== DLG5 – Discs large MAGUK scaffold protein 5 in Chlorocebus sabaeus ==

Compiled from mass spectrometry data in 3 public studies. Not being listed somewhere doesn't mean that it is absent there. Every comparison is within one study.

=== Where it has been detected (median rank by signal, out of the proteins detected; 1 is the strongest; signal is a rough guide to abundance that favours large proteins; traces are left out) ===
  Vero E6 cells: rank 1500 of 5100 (2 studies, 880 to 2100)
  Vero E6 cells (Chlorocebus sabaeus with Severe acute respiratory syndrome coronavirus 2): rank 1900 of 5200 (2 studies, 1500 to 2300)
  COS-7 cells: rank 2700 of 7900 (1 study)